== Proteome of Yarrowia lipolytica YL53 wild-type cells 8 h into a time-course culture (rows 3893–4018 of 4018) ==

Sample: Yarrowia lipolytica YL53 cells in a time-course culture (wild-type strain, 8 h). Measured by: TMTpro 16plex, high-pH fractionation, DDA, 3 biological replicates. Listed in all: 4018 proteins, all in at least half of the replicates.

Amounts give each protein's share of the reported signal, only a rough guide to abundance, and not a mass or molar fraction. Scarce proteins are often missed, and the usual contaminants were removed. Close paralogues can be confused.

YALI_CBS10739_C001190.1 (Note:Protein of unknown function): 7.5 ppm, seen in 2 of 3
YALI_CBS10739_C000750.1 (Note:Similar to SPAC57A7.05 Uncharacterized protein C57A7.05 (Schizosaccharomyces pombe (strain 972 / ATCC 24843))): 7.5 ppm
YALI_CBS10739_F006210.1 (Note:Similar to RIM15 Serine/threonine-protein kinase RIM15 (Saccharomyces cerevisiae (strain ATCC 204508 / S288c))): 7.4 ppm
YALI_CBS10739_F006500.1 (Note:Similar to rhp51 DNA repair protein rhp51 (Schizosaccharomyces pombe (strain 972 / ATCC 24843))): 7.4 ppm
YALI_CBS10739_E006010.1 (Note:Similar to TXNL4A Thioredoxin-like protein 4A (Homo sapiens)): 7.4 ppm
PEX24 (Note:Protein of unknown function): 7.4 ppm
YALI_CBS10739_F009660.1 (Note:Similar to KCH1 Low affinity K(+) transporter 1 (Saccharomyces cerevisiae (strain ATCC 204508 / S288c))): 7.4 ppm
YALI_CBS10739_E006800.1 (Note:Similar to ASH1 Transcriptional regulatory protein ASH1 (Candida albicans (strain SC5314 / ATCC MYA-2876))): 7.4 ppm
YALI_CBS10739_C010410.1 (Note:Similar to egt-2 Hercynylcysteine sulfoxide lyase (Neurospora crassa (strain ATCC 24698 / 74-OR23-1A / CBS 708.71 / DSM 1257 / FGSC 987))): 7.4 ppm
YALI_CBS10739_C011270.1 (Note:Protein of unknown function): 7.4 ppm
YALI_CBS10739_C002450.1 (Note:Similar to YLR326W Uncharacterized membrane protein YLR326W (Saccharomyces cerevisiae (strain ATCC 204508 / S288c))): 7.3 ppm, seen in 2 of 3
YALI_CBS10739_E002290.1 (Note:Protein of unknown function): 7.3 ppm
YALI_CBS10739_F008980.1 (Note:Protein of unknown function): 7.3 ppm
YALI_CBS10739_F000610.1 (Note:Similar to PPIE Peptidyl-prolyl cis-trans isomerase E (Bos taurus)): 7.2 ppm
YALI_CBS10739_D002280.1 (Note:Similar to A79_1377 DNA base-flipping protein (Vibrio parahaemolyticus serotype O3:K6 (strain AQ3810))): 7.2 ppm
YALI_CBS10739_C001480.1 (Note:Similar to aim22 Putative lipoate-protein ligase A (Schizosaccharomyces pombe (strain 972 / ATCC 24843))): 7.1 ppm, seen in 2 of 3
YALI_CBS10739_B004850.1 (Note:Protein of unknown function): 7.1 ppm
YALI_CBS10739_E015150.1 (Note:Protein of unknown function): 7.1 ppm
YALI_CBS10739_D009580.1 (Note:Protein of unknown function): 7.1 ppm
YALI_CBS10739_A005560.1 (Note:Similar to rnc1 RNA-binding protein rnc1 (Schizosaccharomyces pombe (strain 972 / ATCC 24843))): 7.1 ppm, seen in 2 of 3
YALI_CBS10739_E003070.1 (Note:Similar to MTM1 Mitochondrial carrier protein MTM1 (Saccharomyces cerevisiae (strain ATCC 204508 / S288c))): 7 ppm, seen in 2 of 3
YALI_CBS10739_B001330.1 (Note:Similar to DIC1 Mitochondrial dicarboxylate transporter (Candida glabrata (strain ATCC 2001 / BCRC 20586 / JCM 3761 / NBRC 0622 / NRRL Y-65 / CBS 138))): 7 ppm
YALI_CBS10739_E009350.1 (Note:Protein of unknown function): 6.9 ppm
YALI_CBS10739_C009400.1 (Note:Protein of unknown function): 6.9 ppm
YALI_CBS10739_E005980.1 (Note:Similar to orf2 Cytochrome P450 monooxygenase orf2 (Aspergillus niger (strain ATCC MYA-4892 / CBS 513.88 / FGSC A1513))): 6.9 ppm
YALI_CBS10739_E015660.1 (Note:Similar to MSH6 DNA mismatch repair protein MSH6 (Saccharomyces cerevisiae (strain ATCC 204508 / S288c))): 6.9 ppm
YALI_CBS10739_F003190.1 (Note:Similar to SPAC1687.02 Probable CAAX prenyl protease 2 (Schizosaccharomyces pombe (strain 972 / ATCC 24843))): 6.8 ppm, seen in 2 of 3
YALI_CBS10739_E014860.1 (Note:Similar to DDB_G0284019 LMBR1 domain-containing protein 2 homolog A (Dictyostelium discoideum)): 6.8 ppm
YALI_CBS10739_D007660.1 (Note:Protein of unknown function): 6.8 ppm
YALI_CBS10739_C001130.1 (Note:Similar to nem1 Nuclear envelope morphology protein 1 (Schizosaccharomyces pombe (strain 972 / ATCC 24843))): 6.8 ppm
YALI_CBS10739_C005900.1 (Note:Similar to rad21 Cohesin subunit rad21 (Schizosaccharomyces pombe (strain 972 / ATCC 24843))): 6.7 ppm
YALI_CBS10739_D008900.1 (Note:Protein of unknown function): 6.7 ppm
YALI_CBS10739_E016770.1 (Note:Similar to tazE Trans-enoyl reductase tazE (Aspergillus terreus (strain NIH 2624 / FGSC A1156))): 6.7 ppm, seen in 2 of 3
YALI_CBS10739_C009870.1 (Note:Similar to SUL2 Sulfate permease 2 (Saccharomyces cerevisiae (strain ATCC 204508 / S288c))): 6.7 ppm
YALI_CBS10739_D009250.1 (Note:Protein of unknown function): 6.7 ppm
YALI_CBS10739_C007930.1 (Note:Similar to DCW1 Mannan endo-1,6-alpha-mannosidase DCW1 (Saccharomyces cerevisiae (strain ATCC 204508 / S288c))): 6.6 ppm, seen in 2 of 3
YALI_CBS10739_E000800.1 (Note:Protein of unknown function): 6.6 ppm
YALI_CBS10739_E007840.1 (Note:Protein of unknown function): 6.6 ppm
YALI_CBS10739_E004720.1 (Note:Similar to tazF FAD-binding monooxygenase tazF (Aspergillus terreus (strain NIH 2624 / FGSC A1156))): 6.6 ppm
YALI_CBS10739_A000520.1 (Note:Protein of unknown function): 6.5 ppm
YALI_CBS10739_C002650.1 (Note:Protein of unknown function): 6.5 ppm
YALI_CBS10739_F007270.1 (Note:Protein of unknown function): 6.4 ppm
YALI_CBS10739_C001500.1 (Note:Protein of unknown function): 6.3 ppm
YALI_CBS10739_D001520.1 (Note:Protein of unknown function): 6.3 ppm
YALI_CBS10739_E017670.1 (Note:Protein of unknown function): 6.3 ppm
YALI_CBS10739_E001880.1: 6.3 ppm, seen in 2 of 3
YALI_CBS10739_B001700.1 (Note:Similar to MPDU1 Mannose-P-dolichol utilization defect 1 protein (Cricetulus griseus)): 6.2 ppm
YALI_CBS10739_B004900.1 (Note:Similar to YALI0C20317g GPN-loop GTPase 3 (Yarrowia lipolytica (strain CLIB 122 / E 150))): 6.2 ppm
YALI_CBS10739_D007110.1 (Note:Similar to ptl1 Triacylglycerol lipase ptl1 (Schizosaccharomyces pombe (strain 972 / ATCC 24843))): 6.1 ppm, seen in 2 of 3
YALI_CBS10739_B002500.1 (Note:Protein of unknown function): 6 ppm
YALI_CBS10739_B000770.1 (Note:Similar to MTF1 Mitochondrial transcription factor 1 (Kluyveromyces lactis (strain ATCC 8585 / CBS 2359 / DSM 70799 / NBRC 1267 / NRRL Y-1140 / WM37))): 5.9 ppm
YALI_CBS10739_E008760.1 (Note:Similar to TPK2 Thiamine pyrophosphokinase 2 (Oryza sativa subsp. japonica)): 5.9 ppm
YALI_CBS10739_F009050.1 (Note:Similar to DGA1 Diacylglycerol O-acyltransferase 1 (Eremothecium gossypii (strain ATCC 10895 / CBS 109.51 / FGSC 9923 / NRRL Y-1056))): 5.9 ppm
YALI_CBS10739_E013970.1 (Note:Protein of unknown function): 5.8 ppm
YALI_CBS10739_F002830.1 (Note:Similar to BUD23 18S rRNA (guanine(1575)-N(7))-methyltransferase (Saccharomyces cerevisiae (strain ATCC 204508 / S288c))): 5.8 ppm
YALI_CBS10739_F008230.1 (Note:Protein of unknown function): 5.7 ppm
YALI_CBS10739_D008170.1 (Note:Similar to MRX10 MIOREX complex component 10 (Saccharomyces cerevisiae (strain ATCC 204508 / S288c))): 5.7 ppm
YALI_CBS10739_B003610.1 (Note:Similar to rhp26 DNA repair protein rhp26 (Schizosaccharomyces pombe (strain 972 / ATCC 24843))): 5.6 ppm
YALI_CBS10739_E010020.1 (Note:Protein of unknown function): 5.6 ppm
YALI_CBS10739_A000400.1 (Note:Similar to VPH2 Vacuolar ATPase assembly integral membrane protein VPH2 (Saccharomyces cerevisiae (strain ATCC 204508 / S288c))): 5.6 ppm
YALI_CBS10739_E002060.1 (Note:Protein of unknown function): 5.6 ppm
YALI_CBS10739_E005640.1 (Note:Similar to RFX1 Transcriptional regulator RFX1 (Candida albicans (strain SC5314 / ATCC MYA-2876))): 5.5 ppm, seen in 2 of 3
YALI_CBS10739_B002920.1 (Note:Similar to Dctn5 Dynactin subunit 5 (Mus musculus)): 5.4 ppm
YALI_CBS10739_D000480.1 (Note:Similar to VPS36 Vacuolar protein-sorting-associated protein 36 (Saccharomyces cerevisiae (strain ATCC 204508 / S288c))): 5.4 ppm
YALI_CBS10739_D001090.1 (Note:Protein of unknown function): 5.3 ppm
YALI_CBS10739_E007920.1 (Note:Protein of unknown function): 5.3 ppm, seen in 2 of 3
YALI_CBS10739_C006980.1 (Note:Protein of unknown function): 5.3 ppm
YALI_CBS10739_E002030.1 (Note:Similar to DODA 4,5-DOPA dioxygenase extradiol (Beta vulgaris)): 5.3 ppm
YALI_CBS10739_D007810.1 (Note:Similar to acu-9 Malate synthase, glyoxysomal (Neurospora crassa (strain ATCC 24698 / 74-OR23-1A / CBS 708.71 / DSM 1257 / FGSC 987))): 5.2 ppm, seen in 2 of 3
YALI_CBS10739_F002110.1 (Note:Protein of unknown function): 5.1 ppm
YALI_CBS10739_F007760.1 (Note:Protein of unknown function): 5.1 ppm
DPH1 (Note:Similar to DPH1 2-(3-amino-3-carboxypropyl)histidine synthase subunit 1 (Yarrowia lipolytica (strain CLIB 122 / E 150))): 5 ppm
YALI_CBS10739_E013450.1 (Note:Protein of unknown function): 5 ppm
YALI_CBS10739_E012830.1 (Note:Protein of unknown function): 4.9 ppm, seen in 2 of 3
YALI_CBS10739_C008430.1 (Note:Similar to YHR122W MIP18 family protein YHR122W (Saccharomyces cerevisiae (strain ATCC 204508 / S288c))): 4.9 ppm
YALI_CBS10739_F006600.1 (Note:Protein of unknown function): 4.9 ppm, seen in 2 of 3
YALI_CBS10739_E009750.1 (Note:Similar to SHR3 Secretory component protein SHR3 (Saccharomyces cerevisiae (strain ATCC 204508 / S288c))): 4.9 ppm
YALI_CBS10739_C002830.1 (Note:Similar to PUB1 Nuclear and cytoplasmic polyadenylated RNA-binding protein PUB1 (Saccharomyces cerevisiae (strain ATCC 204508 / S288c))): 4.8 ppm
SLT11 (Note:Similar to SLT11 Pre-mRNA-splicing factor SLT11 (Yarrowia lipolytica (strain CLIB 122 / E 150))): 4.8 ppm
YALI_CBS10739_D005910.1 (Note:Similar to SKN7 Transcription factor SKN7 (Saccharomyces cerevisiae (strain ATCC 204508 / S288c))): 4.8 ppm
YALI_CBS10739_C003520.1 (Note:Similar to TBCD Tubulin-specific chaperone D (Bos taurus)): 4.5 ppm, seen in 2 of 3
YALI_CBS10739_F007430.1 (Note:Similar to SIN4 Mediator of RNA polymerase II transcription subunit 16 (Yarrowia lipolytica (strain CLIB 122 / E 150))): 4.5 ppm, seen in 2 of 3
ATG15 (Note:Similar to ATG15 Putative lipase ATG15 (Yarrowia lipolytica (strain CLIB 122 / E 150))): 4.5 ppm
YALI_CBS10739_E005660.1 (Note:Similar to bet4 Geranylgeranyl transferase type-2 subunit alpha (Schizosaccharomyces pombe (strain 972 / ATCC 24843))): 4.5 ppm
YALI_CBS10739_E005320.1 (Note:Similar to gefA Ras guanine nucleotide exchange factor A (Dictyostelium discoideum)): 4.4 ppm
YALI_CBS10739_A002790.1 (Note:Similar to TMS1 Membrane protein TMS1 (Saccharomyces cerevisiae (strain ATCC 204508 / S288c))): 4.3 ppm
YALI_CBS10739_F006300.1 (Note:Protein of unknown function): 4.2 ppm
YALI_CBS10739_C008020.1 (Note:Similar to B13O8.080 Mitochondrial import protein 1 (Neurospora crassa (strain ATCC 24698 / 74-OR23-1A / CBS 708.71 / DSM 1257 / FGSC 987))): 4.2 ppm
YALI_CBS10739_C010330.1 (Note:Similar to SPAPB1E7.08c Uncharacterized MFS-type transporter PB1E7.08c (Schizosaccharomyces pombe (strain 972 / ATCC 24843))): 4.2 ppm, seen in 2 of 3
YALI_CBS10739_F008070.1 (Note:Similar to MME1 Mitochondrial magnesium exporter 1 (Saccharomyces cerevisiae (strain ATCC 204508 / S288c))): 4.1 ppm, seen in 2 of 3
YALI_CBS10739_D008020.1 (Note:Protein of unknown function): 4.1 ppm, seen in 2 of 3
YALI_CBS10739_E016060.1 (Note:Similar to SPBC2A9.11c THP3 homolog C2A9.11c (Schizosaccharomyces pombe (strain 972 / ATCC 24843))): 4.1 ppm
YALI_CBS10739_F007170.1 (Note:Protein of unknown function): 4 ppm, seen in 2 of 3
YALI_CBS10739_E015360.1 (Note:Similar to phoA Acid phosphatase (Aspergillus fumigatus (strain ATCC MYA-4609 / CBS 101355 / FGSC A1100 / Af293))): 4 ppm
YALI_CBS10739_E005470.1 (Note:Similar to ubp10 Probable mRNA-splicing protein ubp10 (Schizosaccharomyces pombe (strain 972 / ATCC 24843))): 4 ppm, seen in 2 of 3
YALI_CBS10739_F006080.1 (Note:Similar to nudt21 Cleavage and polyadenylation specificity factor subunit 5 (Xenopus laevis)): 4 ppm
YALI_CBS10739_C003970.1 (Note:Similar to FAR11 Factor arrest protein 11 (Saccharomyces cerevisiae (strain ATCC 204508 / S288c))): 3.9 ppm, seen in 2 of 3
YALI_CBS10739_D009360.1 (Note:Similar to Asp-Eoc51 Renin (Echis ocellatus)): 3.8 ppm, seen in 2 of 3
YALI_CBS10739_C009890.1 (Note:Similar to trf1 Telomeric DNA-binding factor trf1 (Schizosaccharomyces pombe (strain 972 / ATCC 24843))): 3.8 ppm
YALI_CBS10739_F006370.1 (Note:Similar to SUV3 ATP-dependent RNA helicase SUV3, mitochondrial (Saccharomyces cerevisiae (strain ATCC 204508 / S288c))): 3.7 ppm, seen in 2 of 3
YALI_CBS10739_E009020.1 (Note:Similar to RIT1 tRNA A64-2'-O-ribosylphosphate transferase (Saccharomyces cerevisiae (strain ATCC 204508 / S288c))): 3.7 ppm, seen in 2 of 3
YALI_CBS10739_D000840.1 (Note:Protein of unknown function): 3.5 ppm, seen in 2 of 3
YALI_CBS10739_D000930.1 (Note:Protein of unknown function): 3.5 ppm
YALI_CBS10739_E015000.1 (Note:Similar to TUL1 Transmembrane E3 ubiquitin-protein ligase 1 (Saccharomyces cerevisiae (strain ATCC 204508 / S288c))): 3.5 ppm
YALI_CBS10739_A003350.1 (Note:Similar to atrR ABC-transporter-regulating transcription factor (Aspergillus oryzae (strain ATCC 42149 / RIB 40))): 3.4 ppm, seen in 2 of 3
YALI_CBS10739_D003680.1 (Note:Protein of unknown function): 3.3 ppm
YALI_CBS10739_F005670.1 (Note:Protein of unknown function): 3.3 ppm, seen in 2 of 3
YALI_CBS10739_C000670.1 (Note:Protein of unknown function): 3.3 ppm, seen in 2 of 3
YALI_CBS10739_A004730.1 (Note:Protein of unknown function): 3.3 ppm
YALI_CBS10739_F004750.1 (Note:Similar to SQS1 Protein SQS1 (Yarrowia lipolytica (strain CLIB 122 / E 150))): 3.2 ppm, seen in 2 of 3
YALI_CBS10739_E010450.1 (Note:Protein of unknown function): 3.2 ppm, seen in 2 of 3
YALI_CBS10739_D000690.1 (Note:Similar to SPS19 Peroxisomal 2,4-dienoyl-CoA reductase SPS19 [(3E)-enoyl-CoA-producing] (Saccharomyces cerevisiae (strain ATCC 204508 / S288c))): 3.2 ppm, seen in 2 of 3
YALI_CBS10739_E000610.1 (Note:Similar to spp2 Pre-mRNA-splicing factor spp2 (Emericella nidulans (strain FGSC A4 / ATCC 38163 / CBS 112.46 / NRRL 194 / M139))): 3.1 ppm, seen in 2 of 3
ESA1 (Note:Similar to ESA1 Histone acetyltransferase ESA1 (Yarrowia lipolytica (strain CLIB 122 / E 150))): 2.9 ppm
YALI_CBS10739_D002030.1 (Note:Protein of unknown function): 2.7 ppm, seen in 2 of 3
YALI_CBS10739_B000380.1 (Note:Protein of unknown function): 2.7 ppm, seen in 2 of 3
YALI_CBS10739_C008740.1 (Note:Protein of unknown function): 2.6 ppm, seen in 2 of 3
YALI_CBS10739_C012090.1 (Note:Protein of unknown function): 2.4 ppm, seen in 2 of 3
YALI_CBS10739_A001490.1 (Note:Protein of unknown function): 2.2 ppm, seen in 2 of 3
MMM1 (Note:Similar to MMM1-2 Maintenance of mitochondrial morphology protein 1-2 (Yarrowia lipolytica (strain CLIB 122 / E 150))): 2.2 ppm, seen in 2 of 3
YALI_CBS10739_A001760.1 (Note:Similar to SPAC22H10.04 Putative serine/threonine-protein phosphatase C22H10.04 (Schizosaccharomyces pombe (strain 972 / ATCC 24843))): 2 ppm, seen in 2 of 3
BMT2 (Note:Similar to BMT2 25S rRNA (adenine(2142)-N(1))-methyltransferase (Saccharomyces cerevisiae (strain ATCC 204508 / S288c))): 2 ppm, seen in 2 of 3
CEX1 (Note:Similar to CEX1 Citrate exporter 1 (Yarrowia lipolytica (strain CLIB 122 / E 150))): 1.8 ppm, seen in 2 of 3
YALI_CBS10739_C005320.1 (Note:Similar to HCS1 DNA polymerase alpha-associated DNA helicase A (Saccharomyces cerevisiae (strain ATCC 204508 / S288c))): 1.5 ppm, seen in 2 of 3
ATG22 (Note:Similar to ATG22 Autophagy-related protein 22 (Yarrowia lipolytica (strain CLIB 122 / E 150))): 1.2 ppm
YALI_CBS10739_F001840.1 (Note:Protein of unknown function): 1.1 ppm, seen in 2 of 3